== Oryza sativa Peroxidase (Os01g0962700) ==

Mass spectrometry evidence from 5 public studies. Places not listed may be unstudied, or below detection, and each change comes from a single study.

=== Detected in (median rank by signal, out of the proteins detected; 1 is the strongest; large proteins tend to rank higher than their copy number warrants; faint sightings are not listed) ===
  seedling  no. 72 of 4200 (1 study)
  shoot  no. 100 of 4300 (1 study)
  shoot (Oryza sativa with Rhizoctonia solani)  no. 100 of 4300 (1 study)
  leaf  no. 140 of 6200 (3 studies, 78 to 6500)
  leaf (Oryza sativa with Schizotetranychus oryzae)  no. 50 of 510 (1 study)

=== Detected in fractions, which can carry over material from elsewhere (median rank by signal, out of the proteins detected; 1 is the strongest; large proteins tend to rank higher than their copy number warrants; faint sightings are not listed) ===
  shoot, extracellular vesicles  no. 200 of 3900 (1 study)
  shoot, extracellular vesicles (Oryza sativa with Rhizoctonia solani)  no. 200 of 3300 (1 study)